## Homo sapiens Folate receptor gamma (FOLR3)

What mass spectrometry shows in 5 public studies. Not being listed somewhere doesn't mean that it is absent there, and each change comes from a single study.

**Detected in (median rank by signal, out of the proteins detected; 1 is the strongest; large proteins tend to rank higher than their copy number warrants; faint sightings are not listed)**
• blood neutrophils — no. 930 of 4300 (3 studies, 530 to 2800)
• head and neck squamous cell carcinoma tumor — no. 3300 of 9200 (1 study)
• ovarian tumor — no. 3700 of 6400 (1 study)